SGSH (N-sulphoglucosamine sulphohydrolase), Homo sapiens (entries 1 to 275 of 551)

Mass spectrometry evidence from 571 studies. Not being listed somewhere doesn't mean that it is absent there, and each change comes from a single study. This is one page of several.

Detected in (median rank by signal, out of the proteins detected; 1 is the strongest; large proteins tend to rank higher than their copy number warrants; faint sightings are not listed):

adipose tissue mast cells — #94 of 3000 (1 study)
skin mast cells — #110 of 2900 (1 study)
perirhinal cortex — #180 of 4900 (1 study)
pancreatic stroma — #240 of 5300 (1 study)
adrenal gland — #280 of 6300 (3 studies, 230 to 1100)
skin tumor — #290 of 6500 (1 study)
synovial fibroblasts — #350 of 6000 (1 study)
differentiated neurons — #280 of 3200 (1 study)
choroid plexus organoids — #460 of 6300 (1 study)
exocrine pancreas parenchyma — #450 of 5900 (1 study)
retinal pigment epithelium — #540 of 7100 (1 study)
lung endothelial cells — #590 of 8500 (1 study)
cardiac endothelial cells — #600 of 8400 (1 study)
cultured adipocytes — #520 of 6000 (1 study)
blood outgrowth endothelial cells — #630 of 8300 (1 study)
kidney endothelial cells — #640 of 8500 (1 study)
sweat — #240 of 920 (2 studies, 230 to 240)
liver endothelial cells — #740 of 8400 (1 study)
endothelial colony forming cells — #750 of 8300 (1 study)
intestine — #440 of 2600 (1 study)
bone marrow mesenchymal stromal cells — #640 of 4800 (2 studies, 260 to 1000)
iPSC-derived endothelial cells — #840 of 6700 (1 study)
iPSC-derived macrophages — #760 of 5300 (3 studies, 730 to 900)
brain endothelial cells — #970 of 8500 (1 study)
urine — #380 of 1300 (10 studies, middle half 300 to 490)
skin dermal-epidermal junction — #320 of 920 (1 study)
DKFZ-BT66 cells — #960 of 5700 (1 study)
coronary artery endothelial cells — #890 of 4700 (3 studies, 690 to 1100)
iPSC-derived astrocytes — #1100 of 6800 (4 studies, 530 to 1100)
CD8+ T cells — #650 of 2400 (2 studies, 580 to 720)
C3A cells — #780 of 3400 (1 study)
semen — #360 of 720 (1 study)
patient-derived tumoroids — #1100 of 6600 (1 study)
dermis — #700 of 2500 (2 studies, 200 to 1200)
VL-17A cells — #1100 of 6100 (1 study)
brown adipocytes — #790 of 3100 (1 study)
feces — #360 of 610 (1 study)
stratum corneum — #870 of 3500 (1 study)
iPSC-derived microglia — #1000 of 4800 (4 studies, 520 to 4300)
H441 cells — #1300 of 7700 (2 studies, 1200 to 1400)
hepatocyte-like cells — #870 of 3300 (1 study)
articular chondrocytes — #1300 of 7200 (1 study)
dermal fibroblasts — #1100 of 5300 (8 studies, middle half 660 to 1700)
dental pulp stem cells — #1000 of 4400 (1 study)
cancer-associated fibroblasts — #1300 of 6700 (2 studies, 910 to 1700)
CD3+ T cells — #900 of 3100 (1 study)
pelvis bone marrow — #1200 of 5500 (1 study)
valve interstitial cells — #1400 of 7600 (1 study)
cardiac fibroblasts — #940 of 3200 (2 studies, 820 to 1100)
microglia — #1400 of 7200 (1 study)
CD4+CCR6+ T cells — #1200 of 5000 (1 study)
WI-38 cells — #850 of 2500 (1 study)
HUVEC — #1400 of 6300 (6 studies, 600 to 2800)
LGG275 astrocytoma cells — #1300 of 5300 (1 study)
regulatory T cells — #980 of 3100 (1 study)
internal thoracic artery endothelial cells — #960 of 3000 (1 study)
MDA-MB-435 cells — #800 of 2000 (1 study)
VCaP cells — #1400 of 6300 (2 studies, 1300 to 1500)
mesenchymal stem cells — #1000 of 3300 (3 studies, 760 to 4300)
HFF-1 cells (Homo sapiens with Human betaherpesvirus 5) — #1300 of 5100 (1 study)
bone marrow plasma cells — #960 of 2800 (1 study)
stem cell-derived islets — #1300 of 4700 (1 study)
HFF-1 cells — #1400 of 5400 (3 studies, 1100 to 1800)
prostate — #950 of 2500 (3 studies, 660 to 1300)
neuroepithelial stem cells — #1100 of 3200 (1 study)
cholangiocytes — #1700 of 7500 (1 study)
liver sinusoidal endothelial cells — #1600 of 6800 (1 study)
UPMM3 cells — #1100 of 3200 (1 study)
skin fibroblasts — #1300 of 4500 (6 studies, 770 to 1800)
ABC-1 cells — #1100 of 3300 (1 study)
vertebra bone marrow — #1500 of 5400 (1 study)
aortic endothelial cells — #1600 of 6100 (2 studies, 1100 to 2100)
endometrial stromal cells — #740 of 1300 (1 study)
hepatic stellate cells — #1700 of 6400 (1 study)
Tig120 fibroblasts — #1200 of 3500 (1 study)
rectal cancer — #1300 of 4000 (1 study)
circulating osteoprogenitor cells — #1100 of 2900 (1 study)
heart — #1400 of 4400 (1 study)
granulosa cells — #1400 of 4000 (4 studies, 590 to 2200)
adipocytes — #1200 of 3000 (1 study)
astrocytes (Homo sapiens with Human immunodeficiency virus 1 with Severe acute respiratory syndrome coronavirus 2) — #1600 of 5600 (1 study)
macrophages — #1300 of 3600 (2 studies, 640 to 2000)
glioblastoma cells — #1700 of 6400 (3 studies, 1300 to 5900)
skin — #1300 of 3600 (8 studies, middle half 1100 to 1800)
lung adenocarcinoma cells — #1900 of 7100 (2 studies, 1700 to 2100)
iPSC-derived retinal pigment epithelium — #2000 of 7600 (1 study)
nasal epithelium ALI culture — #1500 of 4300 (1 study)
jejunal mucosa — #1800 of 6400 (1 study)
kidney tubular epithelial cells — #2200 of 9200 (1 study)
HepAD38 cells — #1500 of 4400 (1 study)
kidney organoids — #1400 of 3800 (2 studies, 1200 to 1700)
dermal lymphatic endothelial cells — #1600 of 4600 (1 study)
CHP-212 cells — #1000 of 1900 (1 study)
astrocytes (Homo sapiens with Severe acute respiratory syndrome coronavirus 2) — #1800 of 5600 (1 study)
1411H cells — #1100 of 2100 (1 study)
breast — #1800 of 5900 (3 studies, 1300 to 3300)
melanoma tumor — #1200 of 2700 (1 study)
pericytes (Homo sapiens with Severe acute respiratory syndrome coronavirus 2) — #1900 of 6500 (1 study)
conventional CD4+ T cells — #1300 of 3000 (1 study)
cortical organoids — #1700 of 4800 (3 studies, 1400 to 2700)
cytotrophoblast progenitor cells — #1300 of 2900 (1 study)
melanoma — #2100 of 7300 (3 studies, 1300 to 2100)
skull — #1600 of 4200 (2 studies, 970 to 2200)
naive B cells — #1100 of 1800 (1 study)
brain — #2000 of 6300 (1 study)
monocyte-derived macrophages — #1900 of 5700 (5 studies, 1500 to 2700)
KURAMOCHI cells — #1800 of 5100 (1 study)
coronary artery smooth muscle cells — #1500 of 3600 (2 studies, 1400 to 1600)
Flp-In T-REx 293 cells — #2300 of 8300 (1 study)
UPMM2 cells — #1400 of 3000 (1 study)
nasal epithelium ALI culture (Homo sapiens with Severe acute respiratory syndrome coronavirus 2) — #1700 of 4300 (1 study)
pericytes — #2100 of 6500 (1 study)
pericytes (Homo sapiens with Human immunodeficiency virus 1 with Severe acute respiratory syndrome coronavirus 2) — #2100 of 6500 (1 study)
jejunal enterocytes — #2000 of 6200 (1 study)
astrocytes — #2000 of 5600 (1 study)
gingival fibroblasts (Homo sapiens with Human alphaherpesvirus 1) — #1900 of 5200 (1 study)
iPSC-derived podocytes — #1500 of 3400 (1 study)
kidney tubules — #1900 of 5000 (1 study)
iPSC-derived astrocytes (Homo sapiens with JC polyomavirus) — #2300 of 7600 (1 study)
ReN-derived astrocytes — #1300 of 2300 (1 study)
vertebra — #2000 of 5700 (1 study)
midbrain organoids — #1800 of 4400 (2 studies, 1700 to 1900)
olfactory neuroepithelial cells — #1500 of 2900 (1 study)
organotypic epidermis — #2200 of 6700 (1 study)
myospheres — #1400 of 2500 (1 study)
spleen — #1600 of 3200 (1 study)
iPSC-derived dopaminergic neurons — #2600 of 8800 (1 study)
iPSC-derived cardiomyocytes — #2200 of 6400 (4 studies, 1400 to 2800)
DKFZ-BT40 cells — #2100 of 5600 (1 study)
skin organoid epidermis — #2400 of 7100 (1 study)
LNCaP cells — #2200 of 6100 (6 studies, 820 to 5300)
peripheral blood mononuclear cells — #2200 of 5900 (5 studies, 1100 to 2900)
hCMEC/D3 cells — #1600 of 3200 (1 study)
umbilical vein endothelial cells — #2300 of 6200 (2 studies, 1000 to 3500)
H1299 cells — #2500 of 7500 (2 studies, 2400 to 2600)
high-grade glioma — #1400 of 2300 (1 study)
pancreatic duct-like organoids — #2100 of 5200 (2 studies, 250 to 3900)
fibroblasts — #2400 of 6800 (5 studies, 1300 to 3000)
brain organoids (Homo sapiens with Oropouche virus) — #2100 of 5200 (1 study)
fibroblasts (Homo sapiens with Human betaherpesvirus 5) — #2400 of 6900 (1 study)
exocrine pancreas — #2200 of 5800 (2 studies, 1700 to 2800)
UPMD2 cells — #1600 of 3200 (1 study)
colon goblet cells — #2400 of 6800 (1 study)
colon — #2000 of 4600 (2 studies, 1700 to 2200)
HFFF2 cells — #2400 of 6700 (1 study)
podocytes — #1500 of 2700 (2 studies, 1300 to 1700)
prostate cancer cells — #2200 of 5500 (2 studies, 850 to 3500)
hESC-derived organoids — #2500 of 7200 (1 study)
patient-derived glioblastoma cells — #1900 of 4100 (1 study)
temporal artery — #1900 of 4200 (1 study)
subcutaneous adipose tissue — #2100 of 4800 (2 studies, 1700 to 2400)
monocytes (Homo sapiens with Zika virus) — #1600 of 2800 (1 study)
tear fluid — #1500 of 2700 (4 studies, 800 to 2300)
HepG2 cells — #2400 of 6700 (15 studies, middle half 1700 to 3200)
MRC-5 cells — #2300 of 5900 (1 study)
HFF-1 cells (Homo sapiens with Monkeypox virus) — #1700 of 3000 (1 study)
foreskin fibroblasts — #2200 of 5100 (2 studies, 1100 to 3200)
pancreatic islets — #2500 of 6900 (1 study)
epithelium overlying fibroblastic foci — #1500 of 2500 (1 study)
pancreatic cancer cells — #2300 of 5900 (2 studies, 2200 to 2500)
bone marrow stromal stem cells — #1900 of 3700 (1 study)
KGN cells — #2000 of 4200 (2 studies, 1800 to 2200)
HBLAK cells — #1500 of 2400 (1 study)
cerebral organoids — #2600 of 6800 (5 studies, 200 to 3300)
SaOS-2 cells — #2300 of 5400 (2 studies, 1300 to 3200)
trophectoderm stem cells — #1700 of 3000 (1 study)
OVSAHO cells — #2200 of 5000 (1 study)
soleus muscle — #2400 of 5800 (1 study)
Caco-2 cells — #2300 of 5200 (1 study)
colorectal tumor — #2800 of 8000 (2 studies, 2000 to 3700)
craniopharyngioma — #1900 of 3600 (1 study)
thyroid gland — #2100 of 4100 (2 studies, 2000 to 2200)
lung tumor — #2600 of 6600 (3 studies, 840 to 3100)
EA.hy926 cells — #2900 of 7900 (2 studies, 2200 to 3500)
SNU-387 cells — #2600 of 6300 (2 studies, 1800 to 3400)
iPSC-derived neural cells — #3000 of 8300 (1 study)
MRC-5 cells (Homo sapiens with Simian adenovirus Y25 with Severe acute respiratory syndrome coronavirus 2) — #2500 of 5900 (1 study)
hepatic progenitor cells — #1900 of 3400 (1 study)
Ewing sarcoma xenograft tumors (Homo sapiens with Mus musculus) — #2500 of 5600 (1 study)
fibroblasts (Homo sapiens with Murine respirovirus) — #2800 of 7300 (1 study)
prostate tumor orthograft (Homo sapiens with Mus musculus) — #1800 of 3000 (1 study)
colorectal cancer organoids — #2600 of 6200 (1 study)
UMRC-2 cells — #1600 of 2400 (1 study)
keratinocytes — #2100 of 4000 (3 studies, 2000 to 3400)
PC-3 cells — #2800 of 6900 (5 studies, 2200 to 5000)
hTERT-BJ-5ta fibroblasts — #1600 of 2300 (1 study)
T47D cells — #2000 of 3600 (3 studies, 1300 to 2900)
cartilage chondrocytes — #1900 of 3100 (1 study)
brainstem organoids — #1900 of 3000 (1 study)
cardiac organoids — #2500 of 5200 (2 studies, 1700 to 3200)
breast tumor — #2300 of 4400 (6 studies, 920 to 3200)
lung — #2500 of 5300 (4 studies, 1400 to 3100)
pancreas — #2300 of 4400 (4 studies, 1200 to 3100)
ARPE-19 cells — #2800 of 6600 (2 studies, 2400 to 3200)
medulloblastoma — #3100 of 8200 (1 study)
medulloblastoma tumor — #3200 of 8300 (1 study)
monocytes — #2000 of 3400 (2 studies, 1500 to 2600)
HFF cells infected with parasites (Toxoplasma gondii with Homo sapiens) — #2200 of 4000 (1 study)
3D bone model — #2000 of 3300 (1 study)
kidney — #2200 of 3900 (5 studies, 1200 to 2800)
epidermis of skin equivalent — #2200 of 3700 (1 study)
lentoid bodies — #3300 of 8700 (1 study)
N/TERT-1 keratinocytes — #3000 of 6900 (1 study)
neural progenitor cells — #3000 of 6700 (2 studies, 2600 to 3400)
iPSC-derived myoblasts — #2800 of 5700 (1 study)
2102Ep cells — #2100 of 3200 (1 study)
prostate cancer organoids — #3100 of 7100 (1 study)
mature monocyte-derived dendritic cells (Homo sapiens with human herpesvirus 2) — #2300 of 3800 (1 study)
diffuse intrinsic pontine glioma cells — #2200 of 3300 (1 study)
U251 cells — #2800 of 5400 (1 study)
pelvis — #2800 of 5400 (1 study)
synovial membrane — #3100 of 7000 (1 study)
LX-2 cells — #3200 of 7300 (2 studies, 3000 to 3500)
substantia nigra — #2700 of 5000 (2 studies, 2600 to 2800)
mature monocyte-derived dendritic cells (Homo sapiens with human herpesvirus 1) — #2300 of 3800 (1 study)
oral squamous cell carcinoma — #2600 of 4600 (1 study)
kidney cortex — #3000 of 6200 (1 study)
HFFF-TERT fibroblasts (Homo sapiens with human cytomegalovirus) — #3300 of 7300 (1 study)
endothelial cells — #2500 of 4300 (1 study)
bone marrow mesenchymal stem cells — #2900 of 5500 (2 studies, 1600 to 4200)
SH-SY5Y cells — #3400 of 7500 (5 studies, 2500 to 4900)
kidney tubulointerstitium — #3200 of 6800 (1 study)
articular cartilage — #2500 of 3800 (2 studies, 370 to 4500)
DU145 cells — #3100 of 6200 (2 studies, 2800 to 3400)
occipital artery — #2600 of 4200 (1 study)
T cells — #2500 of 4000 (3 studies, 1300 to 2700)
U-87 MG cells — #3400 of 7400 (3 studies, 1200 to 5500)
TT cells — #3600 of 8100 (1 study)
LNCaP AI cells — #3300 of 6700 (1 study)
GAMG cells — #3200 of 6600 (1 study)
MCF7 and T47D cells — #3400 of 7400 (1 study)
lung microvascular endothelial cells — #2700 of 4600 (1 study)
liver metastasis — #3400 of 7000 (1 study)
MCF-7 cells — #3300 of 6900 (13 studies, middle half 2800 to 3600)
HMC3 cells — #3600 of 8100 (2 studies, 2300 to 4900)
IMR-90 cells — #3500 of 7500 (1 study)
HFFF-TERT fibroblasts (Homo sapiens with Human betaherpesvirus 5) — #3400 of 7000 (2 studies, 2900 to 3800)
intermediate monocytes — #2600 of 4100 (1 study)
HEK293 cells — #3400 of 7200 (15 studies, middle half 2800 to 4600)
brain microvascular endothelial cells — #3000 of 5300 (3 studies, 2900 to 3600)
tumor pericytes — #3000 of 5600 (1 study)
thoracic aorta — #3400 of 6800 (1 study)
HFFF2 cells (Homo sapiens with Human betaherpesvirus 5) — #3400 of 6800 (1 study)
proximal tubular epithelial cells — #3300 of 6400 (1 study)
ovarian tumor — #3500 of 7300 (3 studies, 3100 to 4200)
SK-MEL-28 cells — #4300 of 11000 (1 study)
liver — #3200 of 6100 (3 studies, 2200 to 3900)
MCF10A cells — #3500 of 7300 (4 studies, 3400 to 5100)
BJ-5ta cells — #3300 of 6400 (1 study)
BE(2)-C cells — #3600 of 7400 (1 study)
GSC456 glioblastoma stem cells — #3500 of 7000 (1 study)
urinary bladder — #2900 of 4600 (1 study)
IGROV1 cells — #3100 of 5200 (1 study)
Panc-1 cells — #3400 of 6600 (5 studies, 2200 to 5400)
22Rv1 cells — #3100 of 5100 (6 studies, 1300 to 5100)
SK-OV-3 cells — #2700 of 3900 (1 study)
colon mucosa — #2900 of 4600 (2 studies, 2800 to 3000)
colon organoids — #3600 of 6800 (1 study)
EBC-1 cells — #3600 of 7100 (1 study)
low-grade serous ovarian carcinoma cell lines — #3200 of 5500 (1 study)
monocyte-derived mature dendritic cells (Homo sapiens with Human alphaherpesvirus 2) — #2700 of 3900 (1 study)
osteoblasts — #3700 of 7100 (1 study)
dermal microvascular endothelial cells — #3600 of 6700 (2 studies, 3000 to 4100)
T-REx-293 cells — #4100 of 8900 (1 study)
limbal epithelial stem cells — #2800 of 4100 (1 study)
neurons — #3300 of 5800 (1 study)
nasal mucosa — #2800 of 4000 (1 study)
brainstem — #2800 of 4000 (1 study)
double-positive cells — #3400 of 5800 (1 study)
hepatocytes — #3200 of 5200 (1 study)
glioma stem cells — #4100 of 8500 (2 studies, 2200 to 6000)
CaOV3 cells — #3200 of 5000 (1 study)
CD4+ T cells — #4000 of 7700 (3 studies, 1200 to 5000)
colorectal adenoma — #3300 of 5200 (2 studies, 3000 to 3500)
HEK293T cells — #3800 of 7100 (13 studies, middle half 3200 to 4200)